# Mus musculus Ifit2 (Interferon-induced protein with tetratricopeptide repeats 2)

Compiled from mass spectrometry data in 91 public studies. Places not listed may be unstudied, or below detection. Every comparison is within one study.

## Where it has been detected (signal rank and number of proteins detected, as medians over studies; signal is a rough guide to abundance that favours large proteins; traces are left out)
- pericytes — rank 320 of 5000 (1 study)
- liver sinusoidal endothelial cells — rank 860 of 6500 (1 study)
- bone marrow-derived macrophages — rank 1000 of 6200 (8 studies, middle half 790 to 1500)
- podocytes — rank 1300 of 7400 (1 study)
- cultured microglia — rank 1400 of 7000 (1 study)
- spinal cord macrophages — rank 1600 of 8400 (1 study)
- liver endothelial cells — rank 1100 of 4100 (1 study)
- preosteoclasts — rank 1400 of 5600 (1 study)
- lung tumor — rank 2000 of 5500 (1 study)
- bone marrow-derived dendritic cells (Mus musculus with Murine coronavirus) — rank 1700 of 2600 (1 study)
- mIMCD3 cells — rank 2900 of 5400 (1 study)
- lung — rank 3200 of 6500 (6 studies, 2500 to 6000)
- colon — rank 3800 of 8700 (2 studies, 3200 to 4500)
- heart — rank 3000 of 4900 (2 studies, 2700 to 3300)
- small intestine — rank 3100 of 5200 (1 study)
- microglia — rank 3500 of 5800 (3 studies, 2000 to 3800)
- kidney — rank 3400 of 5200 (5 studies, 3200 to 6400)
- cortical astrocytes — rank 3900 of 6500 (1 study)
- CD8+ T cells — rank 4200 of 7700 (2 studies, 3100 to 5300)
- glomeruli — rank 4800 of 9700 (1 study)
- bEnd.3 cells — rank 3700 of 5600 (1 study)
- liver — rank 4300 of 7300 (11 studies, middle half 3400 to 4500)
- embryonic fibroblasts — rank 4400 of 7600 (2 studies, 3600 to 5200)
- splenic red pulp macrophages — rank 4100 of 6400 (1 study)
- blood myeloid cells — rank 4000 of 6000 (1 study)

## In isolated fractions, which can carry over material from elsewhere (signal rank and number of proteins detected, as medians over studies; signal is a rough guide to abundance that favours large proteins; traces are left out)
- bone marrow-derived macrophages, extracellular vesicles — rank 170 of 830 (1 study)
- gonadal white adipocytes, culture medium — rank 820 of 6900 (1 study)

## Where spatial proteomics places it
- cytoplasm — liver

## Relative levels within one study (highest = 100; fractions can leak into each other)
- cultured microglia 100, microglia 2
- small intestine 100, lung 33, large intestine 30, subcutaneous white adipose tissue 29, down to kidney 22

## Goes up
- Myc knockout vs control, in splenic follicular B cells from mice, sorted and activated in culture with anti-IgM and IL-4 for 24 h: 2.2x (n=3)
- LPS + IL-4 stimulation vs naive, in primary B cells from mouse lymph nodes, activated in culture: 4x (n=3)
- methyl beta-cyclodextrin (6 h) vs vehicle, in membrane fraction of bone marrow cells from INR leukemic mice cultured ex vivo: 2.1x (n=3)
- methyl beta-cyclodextrin (24 h) vs vehicle, in membrane fraction of bone marrow cells from INR leukemic mice cultured ex vivo: 1.7x (n=3)
- Compound 27 Elovl1 inhibitor (5 days) vs vehicle, in cytoplasmic fraction of bone marrow cells from INR leukemic mice co-cultured with bone marrow endothelial cells: 5.6x (n=3)
- Compound 27 Elovl1 inhibitor (7 days) vs vehicle, in membrane fraction of bone marrow cells from INR leukemic mice co-cultured with bone marrow endothelial cells: 7.1x (n=3)
- MHV-A59 infection (24 h) vs mock, in GM-CSF-induced bone marrow-derived dendritic cells from mice: 7.6x (n=3)
- LPS (24 h) vs untreated, wild type, in bone marrow-derived macrophages from mice: 3.5x (n=3)
- LPS (48 h) vs untreated, wild type, in bone marrow-derived macrophages from mice: 3.8x (n=3)
- LPS vs untreated, in bone marrow-derived macrophages of C57BL/6 mice differentiated in culture with CSF1: 44x (n=3)
- M1 polarisation vs M0, wild-type macrophages, in conditioned medium (secretome) of cultured wild-type mouse bone marrow-derived macrophages: quantified only in WT M1 (n=4)
- M1 polarisation vs M0, c-Rel knockout macrophages, in conditioned medium (secretome) of cultured c-Rel knockout mouse bone marrow-derived macrophages: quantified only in KO M1 (n=4)
- LPS (10 ng/ml, 24 h) vs untreated, in bone marrow-derived macrophages differentiated in vitro with M-CSF from C57BL/6J mice: 3.6x (n=4)
- high-fat diet vs normal chow diet, in interscapular brown adipose tissue of mice: 2.4x (n=4)
- lysolecithin lesion at 14 dpi vs no injection, in corpus callosum of mice: quantified only in 14 dpi (n=5)
- Clpp knockout vs control, both with non-targeting siRNA, in immortalized mouse embryonic fibroblasts: quantified only in CLPP KO (n=3)
- Lrrc58 siRNA B vs scramble siRNA, in primary hepatocytes isolated from mouse liver, cultured: 1.6x (n=5)
- Sindbis-eGFP vector (72 h) vs PBS injection, in organotypic hippocampal slice cultures from C57BL/6 mouse pups: quantified only in Sindbis 72 h (n=6)
- LPS (24 h) vs untreated, in wild type cells, in immortalized adult-derived mouse microglial (IMG) cells: 9.9x (n=3)
- LPS (24 h) vs untreated, in Kdm5b knockout cells, in immortalized adult-derived mouse microglial (IMG) cells: 3.6x (n=3)
- LPS (200 ng/ml, 8 h) vs untreated, in immortalized bone marrow-derived macrophages (iBMDMs) from mouse: 10x (n=4)
- LPS (6 h) vs untreated, in immortalised bone marrow-derived macrophages (iBMDM) from mice, control sgRNA: 2.7x (n=4)
- LPS (12 h) vs untreated, in immortalised bone marrow-derived macrophages (iBMDM) from mice, control sgRNA: 2.9x (n=4)
- Pam3CSK4 (100 ng/mL, 6 h) vs untreated, in immortalized bone-marrow-derived macrophages from mice: 3.9x (n=3)
- extracellular Kdo2-lipid A (1 ng/mL, 24 h) vs untreated, in immortalized bone-marrow-derived macrophages from mice: 11x (n=3)
- transfected Kdo2-lipid A (1 ng/mL, 24 h) vs untreated, in immortalized bone-marrow-derived macrophages from mice: 3.2x (n=3)
- Pam3CSK4 priming then transfected Kdo2-lipid A vs untreated, in immortalized bone-marrow-derived macrophages from mice: 19x (n=3)
- Pam3CSK4 priming then transfected lipid IVa vs untreated, in immortalized bone-marrow-derived macrophages from mice: 3.6x (n=3)
- LPS (24 h) vs untreated, in MARCKS knockout cells, in immortalized mouse macrophages with CRISPR MARCKS knockout: quantified only in KO LPS 24 h (n=3)
- Mycobacterium tuberculosis infection (MOI 5, 24 h) vs uninfected, in J774.2 mouse macrophage cells: 8.3x (n=3)
- 4 weeks vs 1 week of age, in kidney of C57BL/6J mice: quantified only in 4 weeks (n=10)
- sepsis-associated acute kidney injury vs sepsis without kidney injury, both 24 h after LPS, in kidney of adult male C57BL/6 mice: 9.5x (n=6)
- liver-specific Uox knockout vs control, in kidney of mice with hepatocyte-specific Uox deletion and control mice: 1.8x (n=6)
- ethanol vs untreated, in Bbs4 knockout cells, in mouse kidney medullary (KM) cells: quantified only in Bbs4 KO EtOH (n=3)
- CDAHFD vs regular chow, in liver of mice: 2.3x (n=6)
- CGI-58 ASO vs control ASO, both on CDAHFD, in liver of mice fed a choline-deficient, L-amino acid-defined, high-fat diet: 1.7x (n=6)
- advanced NASH (fibrotic) vs normal, in liver of mice: 3.6x (n=8)
- hepatocyte-specific Atg7 knockout vs control, in cytoplasmic fraction of livers from 3-month-old C57BL/6 mice: 38x
- hepatocyte Atg7 knockout with p62 S351A vs control, in cytoplasmic fraction of livers from 3-month-old C57BL/6 mice: 16x
- hepatocyte Atg7 knockout with p62 T352A vs control, in cytoplasmic fraction of livers from 3-month-old C57BL/6 mice: 15x
- high-fat diet vs normal chow diet, in liver of mice: 2.3x (n=8)
- H5N1 NS1 mutant (7 d) vs mock, in lungs of 22-week-old C57BL/6J mice: 12x (n=3)
- LPS (100 ng/ml, 24 h) vs untrained, in macrophages differentiated in culture from mouse Hoxb8 progenitors with M-CSF: 70x (n=4)
- poly(I:C) (10 µg/ml, 24 h) vs untrained, in macrophages differentiated in culture from mouse Hoxb8 progenitors with M-CSF: 100x (n=4)
- APP NL-G-F knock-in vs wild type, 6 months old, in CD11b-positive microglia isolated from cerebrum of mice: 3.4x (n=3)
- APP NL-G-F knock-in vs wild type, 12 months old, in CD11b-positive microglia isolated from cerebrum of mice: 4x (n=3)
- Cln3Δex7/8 homozygous vs control, at 12 months of age, in acutely isolated (CD11b MACS) microglia from mice: 1.8x (n=4)
- human P301L tau AAV vs control AAV, without prior alcohol, in FACS-sorted microglia from brains of adult C57BL/6 mice: 2.3x (n=15)
- CpG vs mock, in MutuDC dendritic cell line from mouse: quantified only in CpG (n=3)
- rd10 (vehicle-treated) vs normal C57BL/6J, in neural retina of mice at postnatal day 18: quantified only in rd10 vehicle (n=4)
- IFN-γ and LPS (24 h) vs untreated, in mouse RAW264.7 macrophage cell line: 31x (n=3, technical repeats)
- IFN-γ activation vs resting, in phagosomes isolated from RAW264.7 mouse macrophages: quantified only in IFN-γ (n=3)
- LPS vs untreated, in ROSA control knockout cells, in RAW264.7-Dox-Cas9 mouse macrophage cells with Cas9 induced by doxycycline: 8.8x (n=3)
- Pkp2 conditional knockout vs control, in right ventricle of mice: 1.5x (n=5)

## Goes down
- trametinib plus nintedanib (7 days) vs untreated, in secreted proteins in concentrated culture supernatant of mouse 9091 pancreatic cancer cells: quantified only in 9091 control (n=3)
- activated vs naive, in primary B cells from mouse lymph nodes: 31x (n=3)
- anti-CD40 (40 h) vs naive, in B cells purified from lymph nodes of adult C57BL/6 mice: 20x (n=3)
- anti-IgM (40 h) vs naive, in B cells purified from lymph nodes of adult C57BL/6 mice: quantified only in naive (n=3)
- anti-IgM + anti-CD40 (40 h) vs naive, in B cells purified from lymph nodes of adult C57BL/6 mice: quantified only in naive (n=3)
- anti-IgM + anti-CD40 + IL-4 (40 h) vs naive, in B cells purified from lymph nodes of adult C57BL/6 mice: quantified only in naive (n=3)
- anti-IgM + IL-4 (40 h) vs naive, in B cells purified from lymph nodes of adult C57BL/6 mice: quantified only in naive (n=3)
- LPS plus dexamethasone vs LPS alone (24 h), in bone marrow-derived macrophages differentiated in vitro with M-CSF from C57BL/6J mice: 2.1x (n=4)
- Acly shRNA knockdown vs control, in mouse C3H10T1/2 cells: 5.5x (n=3)
- CD3/CD28 stimulation for 48 h vs not stimulated, Foxk1 knockout, in CD8+ T cells from wild-type mice: 3.3x (n=4)
- medium from Atg7 knockout adipocytes vs medium from wild type adipocytes, both on high-fat diet, in medium conditioned for 24 h by gonadal white adipose tissue adipocytes from high-fat-diet-fed mice: 7.8x (n=4)
- CCDC134 knockout vs control sgRen, in Hoxb8-immortalized myeloid progenitors from C57BL/6 mice differentiated into macrophages in culture: 5.4x (n=4)
- Kdm5b knockout pool vs wild type, both with LPS for 24 h, in immortalized adult-derived mouse microglial (IMG) cells: 3x (n=3)
- norbergenin (50 µM, 1 h) pretreatment before LPS vs LPS alone, in immortalized bone marrow-derived macrophages (iBMDMs) from mouse: 17x (n=4)
- extracellular lipid IVa vs extracellular Kdo2-lipid A (1 ng/mL, 24 h), in immortalized bone-marrow-derived macrophages from mice: 7.2x (n=3)
- treadmill exercise training vs sedentary, both on a high-fat diet, in liver of mice: 2.6x (n=8)
- Psmb7 knockout vs ROSA control knockout, both stimulated with LPS, in RAW264.7-Dox-Cas9 mouse macrophage cells with Cas9 induced by doxycycline: 1.9x (n=3)
- activated (CD11a-positive) vs control (CD11a-negative) CD4+ T cells, in P2rx7 knockout mice, in flow-sorted splenic CD4+ T cells from Plasmodium chabaudi-infected mice at day 6 of infection: quantified only in P2rx7-/- control (n=3)

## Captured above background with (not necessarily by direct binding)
- 5' cap ssRNA vs 5' hydroxyl ssRNA, in nucleic acid affinity pull-downs from lysates of mouse RAW 264.7 macrophages: quantified only in ssRNA-CAP (n=4)
- 5' cap0 ssRNA vs 5' hydroxyl ssRNA, in nucleic acid affinity pull-downs from lysates of mouse RAW 264.7 macrophages: quantified only in ssRNA-CAP0 (n=4)
- 5' cap1 ssRNA vs 5' hydroxyl ssRNA, in nucleic acid affinity pull-downs from lysates of mouse RAW 264.7 macrophages: quantified only in ssRNA-CAP1 (n=4)

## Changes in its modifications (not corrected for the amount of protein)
- Y353 phosphotyrosine (Q64112): Fgfr2 lacking exon 18 vs full-length Fgfr2, in mouse NMuMG mammary epithelial cells stably expressing the indicated construct: 4.8x lower (n=3)